## ENO, Enolase in Plasmodium berghei

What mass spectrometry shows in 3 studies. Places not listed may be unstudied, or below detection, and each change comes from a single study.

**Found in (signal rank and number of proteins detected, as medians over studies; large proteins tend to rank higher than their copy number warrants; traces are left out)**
* zygotes: rank 9 of 1200 (1 study)
* schizonts: rank 300 of 1800 (1 study)
* salivary gland (Anopheles gambiae with Plasmodium berghei): rank 630 of 3000 (1 study)

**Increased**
* salivary glands of adult female Anopheles gambiae mosquitoes | Plasmodium berghei infection vs uninfected | quantified only in P. berghei infected (n=3)